# Akt1, RAC-alpha serine/threonine-protein kinase, Mus musculus

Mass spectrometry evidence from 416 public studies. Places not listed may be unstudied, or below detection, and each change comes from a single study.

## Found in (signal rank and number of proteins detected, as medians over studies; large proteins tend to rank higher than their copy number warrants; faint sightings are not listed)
  activated T cells  no. 120 of 2300 (1 study)
  cortical astrocytes  no. 860 of 6500 (1 study)
  calvarial osteoblasts  no. 860 of 4800 (1 study)
  ML-1 cells  no. 1100 of 7000 (1 study)
  B16 cells  no. 990 of 5600 (1 study)
  RAW264.7 cells (Mus musculus with Streptococcus suis)  no. 860 of 2800 (1 study)
  LLC cells  no. 1200 of 5500 (1 study)
  spinal cord macrophages  no. 1600 of 8400 (1 study)
  pericytes  no. 1200 of 5000 (1 study)
  Th2 cells  no. 1500 of 7200 (2 studies, 1300 to 1700)
  tenocytes  no. 1400 of 6200 (1 study)
  macrophages  no. 1400 of 5500 (2 studies, 670 to 2100)
  embryo head  no. 1600 of 7400 (1 study)
  B16-F10 cells  no. 1600 of 7400 (1 study)
  cultured hippocampal neurons  no. 1300 of 4400 (1 study)
  lung fibroblasts  no. 1600 of 7100 (1 study)
  cardiac endothelial cells  no. 920 of 2100 (1 study)
  thalamus  no. 1900 of 8800 (1 study)
  spinal cord neural stem cells  no. 1500 of 5400 (1 study)
  NSC-34 cells  no. 1600 of 6300 (1 study)
  anterior presomitic mesoderm  no. 1800 of 7500 (1 study)
  cortical neurons (Mus musculus with West Nile virus)  no. 1400 of 4800 (1 study)
  neocortex  no. 1500 of 5100 (1 study)
  pluripotent stem cells  no. 1700 of 7000 (1 study)
  somites  no. 1800 of 7500 (1 study)
  MutuDC cells  no. 1700 of 6400 (1 study)
  cultured microglia  no. 1800 of 7000 (1 study)
  liver endothelial cells  no. 1300 of 4100 (1 study)
  cytotoxic T cells  no. 1700 of 6600 (5 studies, 1300 to 2700)
  forebrain  no. 1800 of 7600 (1 study)
  primary myoblasts  no. 1600 of 6000 (1 study)
  posterior presomitic mesoderm  no. 1800 of 7400 (1 study)
  lens  no. 1200 of 3100 (2 studies, 960 to 1400)
  soleus muscle  no. 1400 of 4200 (3 studies, 1200 to 2200)
  N9 microglia  no. 1700 of 6300 (1 study)
  IMG microglial cells  no. 1900 of 7700 (2 studies, 1900 to 2000)
  podocytes  no. 1900 of 7400 (1 study)
  blood myeloid cells  no. 1800 of 6000 (1 study)
  cardiac outflow tract  no. 1800 of 6200 (1 study)
  peripheral nerve  no. 1300 of 2900 (1 study)
  preosteoclasts  no. 1800 of 5600 (1 study)
  lung neutrophils  no. 1500 of 4000 (2 studies, 1300 to 1700)
  lung adenocarcinoma cells  no. 1800 of 5500 (1 study)
  small cell lung cancer cells  no. 1800 of 5700 (1 study)
  T cells  no. 2000 of 6800 (2 studies)
  bone marrow  no. 2100 of 7600 (2 studies, 1700 to 2500)
  blood basophils  no. 1500 of 3700 (1 study)
  embryonic fibroblasts  no. 1900 of 6400 (19 studies, middle half 1700 to 2200)
  blood plasma  no. 980 of 1600 (2 studies, 390 to 1600)
  cancer-associated fibroblasts  no. 1800 of 5500 (1 study)
  diaphragm  no. 1900 of 6100 (1 study)
  blood progenitor cells  no. 2300 of 8300 (1 study)
  gastric epithelial cells  no. 1700 of 4400 (1 study)
  pancreatic epithelial cells  no. 1900 of 5400 (1 study)
  iKras PDAC cells  no. 1800 of 5100 (1 study)
  AML cells  no. 1900 of 5600 (1 study)
  hippocampal neurons  no. 2300 of 8000 (1 study)
  bone marrow pro/pre-B cells  no. 1700 of 4200 (1 study)
  γδT17 cells  no. 2000 of 6100 (1 study)
  lens fiber cells  no. 1200 of 2300 (1 study)
  KPK cells  no. 1600 of 3700 (1 study)
  spinal cord  no. 1900 of 5300 (2 studies, 1600 to 2200)
  BV-2 cells  no. 2000 of 6100 (4 studies, 850 to 3000)
  bone marrow monocytes  no. 1700 of 4100 (1 study)
  microglia  no. 2100 of 6100 (8 studies, middle half 1500 to 2300)
  glomeruli  no. 2600 of 9700 (1 study)
  C2C12 cells  no. 2300 of 7200 (1 study)
  kidney glomerulus  no. 2500 of 8800 (1 study)
  colon  no. 2300 of 7500 (5 studies, 1400 to 3700)
  Hoxb8-FL cells  no. 1400 of 2600 (1 study)
  immortalized macrophages  no. 1900 of 4900 (1 study)
  brown adipose tissue  no. 2200 of 6600 (2 studies, 540 to 3900)
  Hoxb8-derived neutrophils  no. 1700 of 3900 (1 study)
  cortical neurons  no. 2100 of 5800 (6 studies, 1500 to 4500)
  ovary  no. 2300 of 6900 (2 studies, 1600 to 3100)
  prefrontal cortex  no. 2100 of 5600 (4 studies, 1800 to 2400)
  MH22a cells  no. 2200 of 6300 (1 study)
  CD8+ T cells  no. 2300 of 6700 (11 studies, middle half 1900 to 2900)
  full-grown oocytes  no. 1800 of 4200 (1 study)
  intestine  no. 2500 of 7800 (2 studies, 2500 to 2600)
  embryonic cerebral cortex  no. 2200 of 6200 (2 studies, 2200 to 2300)
  hematopoietic progenitor cells  no. 2300 of 6600 (1 study)
  NIH-3T3 cells  no. 2100 of 5300 (6 studies, 1400 to 2500)
  leukemia stem cells  no. 2200 of 6100 (2 studies, 2000 to 2400)
  bone marrow neutrophils  no. 1800 of 4000 (3 studies, 1500 to 1900)
  spleen  no. 2600 of 7800 (8 studies, middle half 2300 to 2800)
  muscle  no. 1700 of 3500 (1 study)
  nucleus pulposus  no. 1900 of 4300 (1 study)
  activated splenocytes  no. 2100 of 5000 (1 study)
  B cells  no. 2500 of 6800 (2 studies, 2000 to 2900)
  skin fibroblasts  no. 2200 of 5400 (1 study)
  peritoneal macrophages  no. 2500 of 6800 (1 study)
  heart  no. 2000 of 4400 (19 studies, middle half 1500 to 2800)
  fibroblasts  no. 2400 of 6400 (2 studies, 1500 to 3300)
  skeletal muscle  no. 1900 of 3800 (5 studies, 1600 to 2300)
  corpus callosum  no. 2200 of 5100 (2 studies, 1200 to 3100)
  primary neurons  no. 2900 of 9200 (1 study)
  heart left ventricle  no. 2100 of 4600 (4 studies, 1200 to 3300)
  lung  no. 2500 of 6500 (12 studies, middle half 1700 to 3200)
  brain  no. 2400 of 5900 (29 studies, middle half 2000 to 3200)
  bone marrow-derived macrophages  no. 2400 of 6100 (9 studies, middle half 2400 to 2700)
  late 1-cell embryo  no. 2200 of 5200 (2 studies, 1800 to 2600)
  Hoxb8 progenitor cells  no. 2200 of 4800 (1 study)
  E0771 cells  no. 2400 of 6000 (1 study)
  bone marrow-derived dendritic cells  no. 1700 of 2900 (2 studies, 1600 to 1700)
  Y1 cells  no. 1800 of 3400 (1 study)
  MII oocytes  no. 2300 of 5200 (2 studies, 1800 to 2800)
  bEnd.3 cells  no. 2300 of 5300 (2 studies, 2200 to 2400)
  cortico-hippocampal neurons  no. 2000 of 3800 (1 study)
  fetal liver HSPCs  no. 2000 of 3800 (1 study)
  T-cell blasts  no. 2100 of 4100 (1 study)
  rectus femoris muscle  no. 1700 of 2700 (1 study)
  spleen B cells  no. 2500 of 5900 (2 studies, 2500 to 2600)
  bone marrow inflammatory monocytes  no. 2700 of 6700 (1 study)
  induced regulatory T cells  no. 2000 of 3800 (1 study)
  bone marrow-derived dendritic cells (Mus musculus with Murine coronavirus)  no. 1700 of 2600 (1 study)
  forearm bone  no. 2700 of 6400 (1 study)
  cerebral cortex  no. 2500 of 5400 (12 studies, middle half 2000 to 2800)
  testis  no. 3100 of 8400 (3 studies, 2000 to 5500)
  KP-1 cells  no. 2100 of 3600 (1 study)
  late 2-cell embryo  no. 2500 of 5200 (2 studies, 2400 to 2600)
  pancreatic cancer cells  no. 2900 of 7100 (1 study)
  Hoxb8-derived macrophages  no. 2500 of 5100 (2 studies, 2200 to 2700)
  dorsal root ganglion  no. 2800 of 6600 (2 studies, 1800 to 3800)
  pancreas  no. 3000 of 7400 (2 studies)
  natural killer cells  no. 2300 of 4600 (2 studies, 1800 to 2900)
  activated B cells  no. 3100 of 7800 (2 studies, 3000 to 3100)
  spleen T cells  no. 2000 of 3300 (1 study)
  neural stem cells  no. 2800 of 6500 (2 studies, 2000 to 3700)
  mini-oocytes  no. 2700 of 6000 (1 study)
  left atrium  no. 2600 of 5300 (2 studies, 1900 to 3200)
  subcutaneous adipose tissue  no. 3300 of 8700 (1 study)
  marginal zone B cells  no. 2500 of 4900 (1 study)
  splenic marginal zone B cells  no. 2500 of 4900 (1 study)
  hypothalamus  no. 2600 of 5100 (6 studies, 1500 to 4600)
  RAW264.7 cells  no. 2600 of 5100 (4 studies, 770 to 4000)
  alveolar macrophages  no. 2300 of 4000 (1 study)
  femur  no. 2900 of 6200 (1 study)
  brainstem  no. 2600 of 5000 (2 studies, 2200 to 2900)
  right atrium  no. 2700 of 5500 (2 studies, 2000 to 3400)
  embryo  no. 2700 of 5400 (2 studies, 1600 to 3700)
  NCU10K cells  no. 2200 of 3600 (1 study)
  mast cells  no. 3000 of 6600 (1 study)
  CD4+ T cells  no. 3100 of 7100 (7 studies, 1900 to 3800)
  liver sinusoidal endothelial cells  no. 3000 of 6500 (1 study)
  MIN6 cells  no. 3400 of 8300 (1 study)
  CLU177 cells  no. 2400 of 4100 (1 study)
  splenic red pulp macrophages  no. 3000 of 6400 (1 study)
  sciatic nerve  no. 3000 of 6400 (5 studies, 2100 to 3800)
  cerebellum  no. 3000 of 6300 (6 studies, 1900 to 4000)
  thymus  no. 3300 of 7800 (3 studies, 2200 to 3400)
  left ventricle  no. 2600 of 4900 (4 studies, 1500 to 3400)
  pancreatic cancer organoids  no. 2700 of 5100 (1 study)
  head  no. 2900 of 5800 (1 study)
  naive CD4+ T cells  no. 2300 of 3800 (1 study)
  muscle stem cells  no. 2900 of 5800 (2 studies, 2500 to 3300)
  visceral adipose tissue  no. 3600 of 8700 (1 study)
  thoracic aorta  no. 3400 of 7900 (1 study)
  spinal cord stem cell cultures  no. 2700 of 4900 (1 study)
  osteoclasts  no. 2200 of 3400 (1 study)
  pelvis  no. 3000 of 6100 (1 study)
  colon epithelial cells  no. 3000 of 6200 (2 studies, 2400 to 3700)
  astrocytes  no. 3200 of 6800 (2 studies, 2200 to 4200)
  stomach  no. 3400 of 7700 (3 studies, 1700 to 4500)
  blastocyst  no. 2800 of 5200 (2 studies, 2700 to 2900)
  hippocampus  no. 2800 of 4900 (23 studies, middle half 2200 to 3000)
  neural progenitor cells  no. 2600 of 4300 (2 studies, 1500 to 3700)
  mesangial cells  no. 2300 of 3500 (1 study)
  Ba/F3 cells  no. 2900 of 5300 (2 studies)
  LM3 cells  no. 3000 of 5800 (1 study)
  forepaw  no. 2300 of 3500 (1 study)
  naive CD8+ T cells  no. 2600 of 4300 (1 study)
  round spermatids  no. 2900 of 5200 (1 study)
  activated CD4+ T cells  no. 2800 of 4800 (1 study)
  striatum  no. 3300 of 6500 (5 studies, 1500 to 5100)
  glomerular endothelial cells  no. 2600 of 4000 (1 study)
  retina  no. 3200 of 6100 (5 studies, 2000 to 4700)
  cortex  no. 2700 of 4200 (1 study)
  aorta  no. 2800 of 4600 (2 studies, 2800 to 2900)
  liver  no. 3400 of 6600 (20 studies, middle half 2200 to 4000)
  kidney  no. 3400 of 6600 (10 studies, middle half 3100 to 3700)
  colon (Mus musculus with Citrobacter rodentium)  no. 2900 of 4700 (1 study)
  lung tumor  no. 3000 of 5000 (2 studies, 2400 to 3500)
  epididymal white adipose tissue  no. 2900 of 4800 (3 studies, 2100 to 4300)
  neuroblastoma tumor  no. 3800 of 8200 (2 studies, 3500 to 4200)
  lineage-negative bone marrow cells  no. 2700 of 4000 (1 study)
  midbrain  no. 3000 of 5100 (1 study)
  paw skin  no. 3600 of 6900 (2 studies, 3500 to 3600)
  preMegE bone marrow progenitors  no. 2800 of 4200 (1 study)
  Paneth cells (Mus musculus with Salmonella enterica)  no. 2900 of 4600 (1 study)
  immortalized bone marrow-derived macrophages  no. 3300 of 5700 (2 studies, 2400 to 4100)
  C2C12 myotubes  no. 3200 of 5400 (2 studies, 1900 to 4400)
  kidney tubules  no. 3500 of 6600 (1 study)
  calvaria  no. 2900 of 4600 (1 study)
  Pfa1 cells  no. 2800 of 4100 (1 study)
  right ventricle  no. 3100 of 4900 (3 studies, 2400 to 3300)
  subcutaneous white adipose tissue  no. 3500 of 6100 (1 study)
  hippocampal graft (Homo sapiens with Mus musculus)  no. 3900 of 7600 (1 study)
  retinal progenitor cells  no. 3100 of 4700 (1 study)
  pancreatic islets  no. 4100 of 8500 (2 studies, 3000 to 5300)
  large intestine  no. 3900 of 7300 (1 study)
  gonadal adipose tissue  no. 3600 of 6400 (1 study)
  brain endothelial cells  no. 3600 of 6400 (2 studies, 3400 to 3800)
  proximal colon  no. 3600 of 5900 (1 study)
  glomerulus  no. 3300 of 5100 (2 studies, 2700 to 4000)
  intestinal epithelial cells  no. 4000 of 7300 (1 study)
  distal colon  no. 3600 of 6000 (1 study)
  Paneth cells  no. 3200 of 4600 (1 study)
  AML12 cells  no. 3600 of 5800 (2 studies, 2600 to 4600)
  nucleus accumbens  no. 3500 of 5400 (1 study)
  Hepa 1-6 cells  no. 4300 of 7800 (1 study)
  small intestine  no. 3500 of 5200 (1 study)
  spermatogonia  no. 4200 of 7300 (1 study)
  lymph node T cells  no. 4300 of 7000 (1 study)
  mIMCD3 cells  no. 3800 of 5400 (1 study)
  gonadal white adipocytes  no. 4600 of 7600 (1 study)
  ileum  no. 4200 of 6100 (1 study)
  spermatocytes  no. 4700 of 7000 (1 study)
  hepatoma cells  no. 5600 of 8600 (1 study)

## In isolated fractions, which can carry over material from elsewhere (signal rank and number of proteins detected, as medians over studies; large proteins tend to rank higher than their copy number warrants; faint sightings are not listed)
  cerebral cortex, cytosol  no. 840 of 8200 (1 study)
  hippocampus, cytosol  no. 840 of 7800 (1 study)
  dermal microvascular endothelial cells, extracellular vesicles  no. 970 of 3300 (1 study)
  bone marrow, cytoplasm  no. 1400 of 7300 (1 study)
  heart left ventricle, soluble fraction  no. 1100 of 3800 (1 study)
  primary myoblasts, cytoplasm  no. 1100 of 3800 (1 study)
  cerebral cortex, synaptosomes  no. 1600 of 8100 (1 study)
  small intestinal epithelial cells, cytosol  no. 1400 of 4900 (1 study)
  bone marrow, membranes  no. 1900 of 8900 (1 study)
  striatum, synaptosomes  no. 1800 of 7800 (1 study)
  hippocampus, synaptosomes  no. 2000 of 8100 (1 study)
  cerebral cortex, synaptoneurosomes  no. 2100 of 8600 (1 study)
  C2C12 cells, cytoplasm  no. 1900 of 6900 (1 study)

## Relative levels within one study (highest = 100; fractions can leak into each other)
  brain 100, liver 51, kidney 46
  spleen 100, bone marrow 96, brain 90, lung 77, down to kidney 30
  fractions of neural stem cells: cytosol 100, whole 50, nucleus 13
  fractions of 4T1 cells: large extracellular vesicles 100, small extracellular vesicles 77, blebbisomes 74, motile vesicles 55, down to 2800 g pellet 15

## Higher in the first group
  CD3/CD28 stimulation for 48 h vs not stimulated, Foxk1 knockout [CD8+ T cells from wild-type mice]: 1.6× (n=4)
  day 3 vs day 0 of reprogramming, CYLD-deficient [mouse embryonic fibroblasts and early iPSC colonies during reprogramming with Yamanaka factors]: 2× (n=3)
  muscle-specific Taz knockout vs wild type, both on high-fat diet with fish oil [gastrocnemius muscle of adult male mice]: 1.6× (n=4)
  120 h vs 0 h [mouse embryonic stem cell-derived gastruloids]: 1.6× (n=3)
  day 4 neutrophils vs day 0 progenitors, control cells [neutrophils differentiated from mouse Hoxb8 cells for 4 days vs mouse Hoxb8 cell-derived progenitors, before differentiation]: 1.6× (n=3)
  Foxn1 overexpression vs GFP control, both in normoxia [cultured mouse keratinocytes co-cultured with dermal fibroblasts]: 2.2×
  Foxn1 overexpression vs GFP control, both in hypoxia [cultured mouse keratinocytes co-cultured with dermal fibroblasts]: 2.3×
  ethanol vs untreated, in wild-type cells [mouse kidney medullary (KM) cells]: 2.9× (n=3)
  ethanol vs untreated, in Bbs4 knockout cells [mouse kidney medullary (KM) cells]: 3.3× (n=3)
  advanced NASH (fibrotic) vs normal [liver of mice]: 1.6× (n=8)
  32 °C vs 37 °C, both in 350 mOsm/l medium [quiescent primary lung fibroblasts from mice, grown to confluence in culture]: 1.5× (n=2)
  8F mini-oocytes (day 21) vs in vivo fully grown oocytes [oocyte-like cells (mini-oocytes) induced in culture from mouse embryonic stem cells vs fully grown oocytes collected from ovaries of mice]: 1.7× (n=3)
  early diplotene vs late pachytene spermatocytes [sorted male germ cells from mouse testis]: 3.3× (n=3)

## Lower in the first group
  Eif4a1 knockout vs wild type [splenic B cells from Cd23-cre mice activated for 24 h on CD40L-expressing feeder cells with IL-4]: 1.7× (n=3)
  4 weeks vs 1 week of age [brain of C57BL/6J mice]: 1.8× (n=9)
  DSS colitis day 80 vs healthy [decellularized extracellular matrix of colon from mice]: 1.9× (n=5)
  wild-type C. rodentium-attached cells (6 dpi) vs uninfected [EpCAM+ colonic epithelial cells sorted from distal colon of C57BL/6 mice]: 1.6× (n=3)
  CRM12 C. rodentium-attached cells (6 dpi) vs uninfected [EpCAM+ colonic epithelial cells sorted from distal colon of C57BL/6 mice]: 1.4× (n=3)
  C. rodentium-attached vs non-attached cells, wild-type infection at 6 dpi [EpCAM+ colonic epithelial cells sorted from distal colon of C57BL/6 mice]: 1.4× (n=3)
  2iL to serum/LIF for 3 days vs 2iL [mouse E14Tg2a embryonic stem cells]: quantified only in 2iL ground state (n=3)
  48 h vs 0 h [mouse embryonic stem cell-derived gastruloids]: 1.8× (n=3)
  4 weeks vs 1 week of age [kidney of C57BL/6J mice]: 2.4× (n=10)
  late 2-cell embryo vs late 1-cell embryo [mouse oocytes and preimplantation embryos]: 1.5× (n=3)
  osmotic stress (sucrose 450 mosm/L, 24 h) vs control medium, both Bpgm knockdown [mouse embryonic fibroblast (MEF) cells]: 1.9× (n=5)
  4F mini-oocytes (day 21) vs in vivo fully grown oocytes [oocyte-like cells (mini-oocytes) induced in culture from mouse embryonic stem cells vs fully grown oocytes collected from ovaries of mice]: 1.9× (n=3)
  valinomycin with oleic acid vs valinomycin alone [mouse NIH-3T3 fibroblasts]: quantified only in Valinomycin (n=3)
  smooth muscle-specific LRP1 knockout vs wild type [superior mesenteric artery of 14-week-old mice]: quantified only in wild type (n=4)

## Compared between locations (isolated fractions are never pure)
  MoVes vs large EVs [extracellular vesicles from mouse 4T1 breast cancer cells]: 2.1× lower (n=3)
  GFP-positive interneurons vs GFP-negative cells, both sham [Mus musculus]: 2.7× higher (n=6)
  distal vs proximal colon epithelium [Mus musculus]: 1.7× higher (n=4)
  kidney vs brain [Mus musculus]: 2.5× lower (n=2)
  kidney vs brain [Mus musculus]: 2.2× lower (n=2)
  left atrium vs left ventricle [heart tissue of mice]: 1.6× higher (n=3)
  liver vs brain [Mus musculus]: 2.5× lower (n=2)
  liver vs brain [Mus musculus]: 2× lower (n=2)
  nucleus vs whole cell input [mouse neural stem cells]: 3.8× lower (n=4)
  nucleus vs cytosol [mouse neural stem cells]: 7.6× lower (n=4)
  podocytes vs endothelial cells [Mus musculus]: 1.8× lower (n=5)
  thymus vs spleen [Mus musculus]: 1.5× higher (n=3)

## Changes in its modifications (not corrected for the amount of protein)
  S124 phosphorylation (P31750): chronic insulin vs untreated, both insulin-stimulated [mouse 3T3-L1 adipocytes differentiated in culture]: 2× lower (n=4)
  S124 phosphorylation (P31750): dexamethasone vs untreated, both unstimulated [mouse 3T3-L1 adipocytes differentiated in culture]: 1.8× lower (n=4)
  S124 phosphorylation (P31750): TNF vs untreated, both unstimulated [mouse 3T3-L1 adipocytes differentiated in culture]: 2× lower (n=4)
  S124 phosphorylation (P31750): 450 mOsm/l medium vs 350 mOsm/l control, both at 37 °C [quiescent primary lung fibroblasts from mice, grown to confluence in culture]: 1.6× lower (n=2)
  S124 phosphorylation (P31750): 32 °C vs 37 °C, both in 350 mOsm/l medium [quiescent primary lung fibroblasts from mice, grown to confluence in culture]: 2.2× higher (n=2)
  S124 phosphorylation (P31750): Fgfr2 lacking exon 18 overexpression vs GFP [mouse NMuMG mammary epithelial cells stably expressing the indicated construct]: 1.9× higher (n=4)
  S126 phosphorylation (P31750): 32 °C vs 37 °C, both in 350 mOsm/l medium [quiescent primary lung fibroblasts from mice, grown to confluence in culture]: 1.4× higher (n=2)
  S129 phosphorylation (P31750): chronic insulin vs untreated, both insulin-stimulated [mouse 3T3-L1 adipocytes differentiated in culture]: 1.9× lower (n=4)
  S129 phosphorylation (P31750): dexamethasone vs untreated, both unstimulated [mouse 3T3-L1 adipocytes differentiated in culture]: 1.7× lower (n=4)
  S129 phosphorylation (P31750): ruxolitinib and EPO vs EPO alone, wild-type JAK2 [mouse Ba/F3 pro-B cells expressing JAK2]: 1.8× higher (n=4)
  S129 phosphorylation (P31750): 32 °C vs 37 °C, both in 350 mOsm/l medium [quiescent primary lung fibroblasts from mice, grown to confluence in culture]: 1.6× higher (n=2)
  S129 phosphorylation (P31750): BVD-523 vs no inhibitor, Erk1 R84S, day 3 [mouse NIH3T3 cell clones stably expressing human Erk1]: 4.1× higher (n=3)
  S473 phosphorylation (P31750): insulin stimulation vs no insulin, both untreated [3T3-L1 adipocytes differentiated in culture from fibroblasts]: quantified only in control insulin (n=4)
  S473 phosphorylation (P31750): insulin (100 nM, 10 min) vs no insulin, in control cells [mouse 3T3-L1 adipocytes differentiated in culture]: quantified only in control insulin (n=6)
  S473 phosphorylation (P31750): insulin (100 nM, 10 min) vs no insulin, in MPQ-treated cells [mouse 3T3-L1 adipocytes differentiated in culture]: quantified only in MPQ insulin (n=4)
  S473 phosphorylation (P31750): chronic insulin vs untreated, both insulin-stimulated [mouse 3T3-L1 adipocytes differentiated in culture]: 4.9× lower (n=4)
  S477 phosphorylation (P31750): insulin stimulation vs no insulin, both untreated [3T3-L1 adipocytes differentiated in culture from fibroblasts]: quantified only in control insulin (n=4)
  T450 phosphorylation (P31750): 32 °C vs 37 °C, both in 350 mOsm/l medium [quiescent primary lung fibroblasts from mice, grown to confluence in culture]: 1.5× higher (n=2)
  T450 phosphorylation (P31750): Fgfr2 lacking exon 18 overexpression vs GFP [mouse NMuMG mammary epithelial cells stably expressing the indicated construct]: 2.1× higher (n=4)
  T479 phosphorylation (P31750): insulin stimulation vs no insulin, both untreated [3T3-L1 adipocytes differentiated in culture from fibroblasts]: quantified only in control insulin (n=4)
  T479 phosphorylation (P31750): insulin (100 nM, 10 min) vs no insulin, in control cells [mouse 3T3-L1 adipocytes differentiated in culture]: quantified only in control insulin (n=6)
  T479 phosphorylation (P31750): insulin (100 nM, 10 min) vs no insulin, in dexamethasone-treated cells [mouse 3T3-L1 adipocytes differentiated in culture]: quantified only in dex insulin (n=4)
  T479 phosphorylation (P31750): insulin (100 nM, 10 min) vs no insulin, in MPQ-treated cells [mouse 3T3-L1 adipocytes differentiated in culture]: quantified only in MPQ insulin (n=4)
  Y474 phosphorylation (P31750): insulin (100 nM, 10 min) vs no insulin, in dexamethasone-treated cells [mouse 3T3-L1 adipocytes differentiated in culture]: quantified only in dex insulin (n=4)
  Y474 phosphorylation (P31750): insulin (100 nM, 10 min) vs no insulin, in MPQ-treated cells [mouse 3T3-L1 adipocytes differentiated in culture]: quantified only in MPQ insulin (n=4)